Homo sapiens RUFY1 – RUN and FYVE domain-containing protein 1 (entries 1 to 245 of 735)

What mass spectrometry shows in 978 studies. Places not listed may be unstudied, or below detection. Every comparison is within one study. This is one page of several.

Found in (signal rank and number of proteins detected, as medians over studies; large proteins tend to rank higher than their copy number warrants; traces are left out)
soleus muscle  no. 180 of 5800 (1 study)
carotid atherosclerotic plaque  no. 260 of 4400 (1 study)
pleura  no. 430 of 5500 (1 study)
cervical squamous cell carcinoma cells  no. 500 of 6300 (1 study)
iPSC-derived retinal pigment epithelium  no. 580 of 7600 (1 study)
renal proximal tubular epithelial cells  no. 770 of 7500 (1 study)
renal proximal tubular epithelial cells (Homo sapiens with BK polyomavirus)  no. 770 of 7500 (1 study)
tumor  no. 710 of 6200 (1 study)
THP-1 macrophages (Homo sapiens with Vaccinia virus)  no. 770 of 7200 (1 study)
embryoid bodies  no. 780 of 7200 (1 study)
T-ALL cells  no. 840 of 7500 (1 study)
CD34+ hematopoietic stem/progenitor cells  no. 840 of 7000 (1 study)
LM2 cells  no. 870 of 7400 (1 study)
U1 cells (Homo sapiens with Human immunodeficiency virus 1)  no. 810 of 6400 (1 study)
Kasumi-1 cells  no. 720 of 5000 (2 studies, 420 to 1000)
peripheral blood mononuclear cells  no. 810 of 5900 (5 studies, 550 to 1800)
synovial membrane  no. 890 of 7000 (1 study)
pancreatic neuroendocrine neoplasm  no. 900 of 7000 (1 study)
kidney tubular epithelial cells  no. 1100 of 9200 (1 study)
OCI-Ly1 cells  no. 990 of 7900 (1 study)
A549-hACE2 cells  no. 930 of 6700 (1 study)
A549-hACE2 cells (Homo sapiens with Severe acute respiratory syndrome coronavirus 2)  no. 930 of 6700 (1 study)
osteoblasts  no. 960 of 7100 (1 study)
mature monocyte-derived dendritic cells  no. 720 of 3800 (1 study)
lung microvascular endothelial cells  no. 810 of 4600 (1 study)
NALM-6 cells  no. 1100 of 8100 (1 study)
retinal pigment epithelium  no. 1000 of 7100 (1 study)
skin-derived mast cells  no. 790 of 4100 (1 study)
MUTZ-3 cells  no. 800 of 4200 (1 study)
mesangial cells  no. 1000 of 6800 (1 study)
ME-1 cells  no. 960 of 5800 (1 study)
PL-21 cells  no. 960 of 5700 (1 study)
A549 cells (Homo sapiens with Simian adenovirus Y25 with Severe acute respiratory syndrome coronavirus 2)  no. 1000 of 6400 (1 study)
patient-derived tumoroids  no. 1100 of 6600 (1 study)
HFFF2 cells  no. 1100 of 6700 (1 study)
GSC456 glioblastoma stem cells  no. 1100 of 7000 (1 study)
platelets  no. 760 of 3300 (6 studies, 430 to 1100)
monocyte-derived mature dendritic cells  no. 840 of 3900 (1 study)
Mono-Mac-6 cells  no. 1000 of 6000 (1 study)
blood platelets  no. 710 of 2600 (4 studies, 310 to 960)
urothelial cells  no. 1200 of 7500 (1 study)
MM6 cells  no. 1100 of 5900 (1 study)
foreskin fibroblasts  no. 1000 of 5100 (2 studies, 600 to 1500)
MOLT-4 cells  no. 1100 of 5600 (2 studies, 750 to 1400)
LS180 cells  no. 1500 of 11000 (1 study)
OCI-AML2 cells  no. 1200 of 6100 (1 study)
T24 cells  no. 1100 of 5700 (3 studies, 1100 to 2300)
SCC13 cells  no. 990 of 4400 (1 study)
urothelial cells (Homo sapiens with BK polyomavirus)  no. 1300 of 7500 (1 study)
U937 cells  no. 1200 of 6100 (4 studies, 1200 to 1500)
EOL-1 cells  no. 1200 of 5900 (1 study)
kidney tubules  no. 1100 of 5000 (1 study)
circulating osteoprogenitor cells  no. 820 of 2900 (1 study)
UT-7 cells  no. 1200 of 5900 (1 study)
ML-2 cells  no. 1200 of 5800 (1 study)
UPMD2 cells  no. 870 of 3200 (1 study)
valve interstitial cells  no. 1300 of 7600 (1 study)
bone marrow mesenchymal stem cells  no. 1300 of 7100 (1 study)
HaCaT cells (Homo sapiens with Human alphaherpesvirus 1)  no. 1200 of 5800 (1 study)
HFFF-TERT fibroblasts (Homo sapiens with Human betaherpesvirus 5)  no. 1300 of 7000 (2 studies, 940 to 1700)
KBM-7 cells  no. 1400 of 7500 (1 study)
KM12L4a cells  no. 1200 of 5600 (1 study)
CD8+ CAR-T cells  no. 1300 of 6400 (1 study)
TEX cells  no. 1300 of 6800 (1 study)
pancreatic tumor  no. 1400 of 8200 (2 studies, 1300 to 1600)
bronchoalveolar lavage fluid  no. 1100 of 4600 (1 study)
SK-MEL-28 cells  no. 1700 of 11000 (1 study)
OCI-AML5 cells  no. 1200 of 5900 (1 study)
1321N1 cells  no. 1700 of 11000 (1 study)
THP-1 macrophages  no. 1100 of 4900 (9 studies, middle half 1000 to 1500)
SW1990 cells  no. 1300 of 7000 (1 study)
OECM-1 cells  no. 1300 of 6700 (1 study)
LS174T cells  no. 1200 of 6000 (1 study)
MFM223 and MDA-MB-231 cells  no. 1300 of 6900 (1 study)
monocyte-derived mature dendritic cells (Homo sapiens with Human alphaherpesvirus 2)  no. 1000 of 3900 (1 study)
luminal progenitor cells  no. 1200 of 5800 (1 study)
iPSC-derived neural cells  no. 1500 of 8300 (1 study)
pericytes (Homo sapiens with Human immunodeficiency virus 1 with Severe acute respiratory syndrome coronavirus 2)  no. 1300 of 6500 (1 study)
MCF7 and T47D cells  no. 1400 of 7400 (1 study)
mammary epithelial and breast cancer cell lines  no. 1100 of 4300 (1 study)
pericytes (Homo sapiens with Severe acute respiratory syndrome coronavirus 2)  no. 1300 of 6500 (1 study)
Ewing sarcoma cells  no. 1400 of 7300 (1 study)
naive B cells  no. 960 of 3300 (2 studies, 940 to 980)
HFFF-TERT fibroblasts  no. 1400 of 6900 (2 studies, 1300 to 1400)
PLB-985 cells  no. 1300 of 5900 (1 study)
HT-29 cells  no. 1500 of 8300 (4 studies, 740 to 3400)
HPAC cells  no. 1300 of 6100 (1 study)
exocrine pancreas parenchyma  no. 1300 of 5900 (1 study)
pancreatic cancer cells  no. 1400 of 7000 (2 studies, 1200 to 1700)
cancer cell lines  no. 1400 of 6900 (2 studies, 1100 to 1800)
MD55A3 cells  no. 1500 of 7700 (1 study)
skeletal muscle myotubes  no. 1000 of 3600 (1 study)
osteosarcoma cells  no. 1500 of 7100 (1 study)
parietal cortex  no. 1100 of 3700 (1 study)
leukemic stem/progenitor cells  no. 1500 of 7800 (1 study)
NBL-S cells  no. 1100 of 3900 (1 study)
peripheral blood leukemia cells  no. 1300 of 5600 (3 studies, 1100 to 1500)
iPSC-derived neuronal cells  no. 1500 of 7600 (1 study)
pericytes  no. 1400 of 6500 (1 study)
HFFF2 cells (Homo sapiens with Human betaherpesvirus 5)  no. 1500 of 6800 (1 study)
Patu-T cells  no. 930 of 2800 (1 study)
lentoid bodies  no. 1600 of 8700 (1 study)
sperm  no. 1300 of 5000 (3 studies, 1100 to 2100)
cultured adipocytes  no. 1400 of 6000 (1 study)
HCCLM3 cells  no. 1400 of 5800 (1 study)
SIG-M5 cells  no. 1400 of 5800 (1 study)
NCM460 cells  no. 660 of 1300 (1 study)
monocyte-derived mature dendritic cells (Homo sapiens with Human alphaherpesvirus 1)  no. 1100 of 3900 (1 study)
HFFF-TERT fibroblasts (Homo sapiens with Vaccinia virus)  no. 1500 of 6900 (2 studies)
Mast97 cells  no. 1700 of 8700 (1 study)
THP-1 cells (Homo sapiens with Semliki Forest virus)  no. 1300 of 4900 (1 study)
kidney tubulointerstitium  no. 1500 of 6800 (1 study)
MEG-01 cells  no. 1600 of 7300 (2 studies, 1400 to 1700)
BeWo b30 cells  no. 1100 of 3400 (1 study)
induced regulatory T cells  no. 1100 of 3500 (1 study)
synovial fibroblasts  no. 1400 of 6000 (1 study)
monocyte-derived dendritic cells  no. 850 of 2100 (1 study)
mobilized peripheral blood CD34+ cells  no. 1700 of 8300 (1 study)
monocyte-derived macrophages  no. 1200 of 4300 (9 studies, middle half 1100 to 1500)
CHME3 cells  no. 1100 of 3800 (1 study)
CaOV3 cells  no. 1300 of 5000 (1 study)
THP-1 cells  no. 1200 of 4400 (20 studies, middle half 1000 to 1700)
KG-1 cells  no. 1500 of 6000 (1 study)
intermediate monocytes  no. 1200 of 4100 (1 study)
gingival fibroblasts (Homo sapiens with Human alphaherpesvirus 1)  no. 1400 of 5200 (1 study)
KCNR cells  no. 1800 of 8700 (1 study)
MAST109 cells  no. 1800 of 8700 (1 study)
mature monocyte-derived dendritic cells (Homo sapiens with human herpesvirus 2)  no. 1200 of 3800 (1 study)
MIA PaCa-2 cells  no. 1400 of 5200 (11 studies, middle half 1100 to 1900)
peripheral blood AML blasts  no. 1400 of 5500 (1 study)
H441 cells  no. 1600 of 7600 (3 studies, 1000 to 2600)
BT-549 cells  no. 1500 of 5900 (4 studies, 1100 to 2100)
SEM cells  no. 1700 of 8100 (1 study)
fibroblasts (Homo sapiens with Murine respirovirus)  no. 1600 of 7300 (1 study)
THP-1 cells (Homo sapiens with Mycobacterium marinum)  no. 1100 of 3100 (1 study)
lymphoma cell lines  no. 1800 of 9100 (1 study)
low-grade serous ovarian carcinoma cell lines  no. 1400 of 5500 (1 study)
NLF cells  no. 1100 of 3600 (1 study)
AML blasts  no. 1500 of 5800 (2 studies, 1200 to 1700)
hTERT RPE-1 cells  no. 1600 of 7100 (3 studies, 1200 to 2400)
HEK293 Flp-In cells  no. 1800 of 8400 (1 study)
JeKo-1 cells  no. 1400 of 5500 (1 study)
SKM-1 cells  no. 1500 of 6000 (1 study)
iPSC-derived cardioids  no. 1300 of 4600 (1 study)
placenta barrier model  no. 1600 of 7000 (1 study)
bone marrow plasma cells  no. 1400 of 4900 (2 studies, 1200 to 1500)
1BR3-hTERT cells  no. 1700 of 7400 (1 study)
mature monocyte-derived dendritic cells (Homo sapiens with human herpesvirus 1)  no. 1200 of 3800 (1 study)
RS4;11 cells  no. 1500 of 5800 (1 study)
skeletal muscle fibers  no. 1000 of 2800 (2 studies, 500 to 1600)
fibroblasts (Homo sapiens with Human betaherpesvirus 5)  no. 1600 of 6900 (1 study)
kidney cortex  no. 1600 of 6200 (1 study)
mesenchymal stem cells  no. 1400 of 4800 (4 studies, 440 to 2300)
metastatic tumor  no. 900 of 2100 (1 study)
KG-1a cells  no. 1500 of 6000 (1 study)
RC-K8 cells  no. 1800 of 7800 (1 study)
NCI-H660 cells  no. 1900 of 9500 (1 study)
Burkitt lymphoma tumor  no. 1400 of 4900 (1 study)
prostate cancer organoids  no. 1700 of 7100 (1 study)
LX-2 cells  no. 1700 of 7300 (2 studies, 1200 to 2200)
monocytes  no. 1100 of 2900 (4 studies, 680 to 1400)
A549 cells (Homo sapiens with Severe acute respiratory syndrome coronavirus 2)  no. 1400 of 4500 (3 studies, 1100 to 2200)
B cells  no. 1100 of 2900 (3 studies, 130 to 1900)
SW480 and SW620 cells  no. 1200 of 3700 (1 study)
SK-N-SH cells (Homo sapiens with Severe acute respiratory syndrome coronavirus 2)  no. 1400 of 4600 (1 study)
CD34+ bone marrow cells  no. 1300 of 4100 (1 study)
UPMM3 cells  no. 1200 of 3200 (1 study)
Capan-2 cells  no. 1200 of 3700 (2 studies, 1000 to 1500)
fibroblasts (Homo sapiens with human cytomegalovirus)  no. 1700 of 6600 (1 study)
activated CD4+ T cells  no. 1200 of 3400 (1 study)
SH-SY5Y cells  no. 1800 of 7500 (13 studies, middle half 1100 to 2000)
HBEC3-KT cells  no. 1400 of 4600 (1 study)
glioblastoma cells  no. 1700 of 6800 (4 studies, 1400 to 2500)
PSN1 cells  no. 2000 of 8900 (1 study)
bone marrow leukemic blasts  no. 990 of 2200 (1 study)
HCT-15 cells  no. 1600 of 5900 (2 studies)
RPMI-8226 cells  no. 1700 of 6200 (2 studies, 1400 to 2000)
pancreatic duct-like organoids  no. 1500 of 5200 (2 studies, 1300 to 1700)
ovarian clear cell carcinoma cells  no. 1700 of 6100 (1 study)
macrophages  no. 1300 of 3600 (2 studies, 1000 to 1500)
A-498 cells  no. 1600 of 5300 (2 studies, 850 to 2300)
VCaP cells  no. 1700 of 6300 (2 studies, 1100 to 2300)
pancreatic islets  no. 1500 of 4700 (3 studies, 1300 to 1600)
iPSC-derived microglia  no. 1500 of 4800 (4 studies, 1100 to 2000)
HEL92.1.7 cells  no. 1700 of 5800 (1 study)
MRC-5 cells  no. 1700 of 5900 (1 study)
blood neutrophils  no. 1400 of 4000 (7 studies, 880 to 1700)
MM.1S cells  no. 1700 of 5600 (8 studies, middle half 1200 to 2000)
Ishikawa cells  no. 1800 of 6800 (1 study)
Panc 10.05 cells  no. 1600 of 5500 (1 study)
MRC-5 cells (Homo sapiens with Simian adenovirus Y25 with Severe acute respiratory syndrome coronavirus 2)  no. 1700 of 5900 (1 study)
U-87 MG cells  no. 1900 of 7400 (3 studies, 1500 to 2000)
AML cells  no. 1700 of 5800 (4 studies, 1500 to 2500)
HMy2.C1R cells  no. 2000 of 7700 (1 study)
iPSC-derived macrophages  no. 1500 of 4500 (4 studies, 1400 to 1900)
articular chondrocytes  no. 1900 of 7200 (1 study)
293T cells  no. 2000 of 7600 (1 study)
H9 embryonic stem cells  no. 1500 of 4600 (1 study)
SKOV3-IP1 cells  no. 1800 of 6300 (1 study)
293T cells (Homo sapiens with Severe acute respiratory syndrome coronavirus 2)  no. 2000 of 7600 (1 study)
colon cancer cells  no. 1800 of 6100 (1 study)
giant cell tumor of bone cells  no. 1900 of 7000 (1 study)
MV4-11 cells  no. 1900 of 6700 (5 studies, 1200 to 2400)
U251 cells  no. 1700 of 5400 (3 studies, 1600 to 2200)
MDA-MB-231 cells  no. 1600 of 4700 (34 studies, middle half 1000 to 1900)
memory T cells  no. 1700 of 5500 (1 study)
ABC-1 cells  no. 1300 of 3300 (1 study)
TIG-3 cells  no. 1900 of 6700 (1 study)
naive T cells  no. 1700 of 5400 (1 study)
prostate tumor orthograft (Homo sapiens with Mus musculus)  no. 1300 of 3000 (1 study)
MCF-7 cells  no. 1700 of 5400 (25 studies, middle half 1400 to 2000)
low-density neutrophils  no. 1300 of 3200 (1 study)
SW1463 cells  no. 2200 of 8600 (1 study)
pancreatic stroma  no. 1700 of 5300 (1 study)
kidney endothelial cells  no. 2200 of 8500 (1 study)
AsPC-1 cells  no. 1500 of 4000 (3 studies, 1300 to 1600)
liver endothelial cells  no. 2200 of 8400 (1 study)
ovarian tumor  no. 2000 of 7300 (3 studies, 2000 to 2400)
LM3 cells  no. 1700 of 5300 (1 study)
lung endothelial cells  no. 2200 of 8500 (1 study)
thymus  no. 1300 of 3100 (1 study)
dermal fibroblasts  no. 1800 of 5700 (9 studies, middle half 1500 to 2400)
TT cells  no. 2100 of 8100 (1 study)
LS1034 cells  no. 2100 of 7900 (1 study)
alveolar type 2 epithelial cells  no. 1200 of 2600 (1 study)
HL-60 cells  no. 1800 of 5700 (3 studies, 1700 to 3000)
CD4+CCR6+ T cells  no. 1700 of 5000 (1 study)
cardiac endothelial cells  no. 2200 of 8400 (1 study)
stratum corneum  no. 1400 of 3500 (1 study)
A549-ACE2 cells (Homo sapiens with Severe acute respiratory syndrome coronavirus 2)  no. 1800 of 5700 (3 studies, 890 to 2800)
peripheral blood leukocytes  no. 1500 of 4100 (1 study)
MOLM-13 cells  no. 1800 of 5800 (3 studies, 1300 to 2500)
H4 cells  no. 1700 of 5100 (1 study)
NCI-H1568 cells  no. 2000 of 7200 (1 study)
bone marrow stromal stem cells  no. 1500 of 3700 (1 study)
SD-1 cells  no. 1800 of 5700 (1 study)
exocrine pancreas  no. 1900 of 5800 (2 studies, 1700 to 2100)
HEL cells  no. 1800 of 5500 (1 study)
SNU-C5 cells (Homo sapiens with Escherichia coli)  no. 2300 of 9100 (1 study)
metastatic pancreatic ductal adenocarcinoma tumor  no. 2000 of 7000 (1 study)
OCI-AML3 cells  no. 1700 of 5100 (2 studies, 1200 to 2300)
BJ-5ta cells  no. 2000 of 6400 (1 study)
MEL202 R625G-DEG cells  no. 2200 of 7900 (1 study)
mammary xenograft tumor (Homo sapiens with Mus musculus)  no. 2200 of 8100 (1 study)
A549-ACE2 cells  no. 1900 of 5700 (3 studies, 980 to 2900)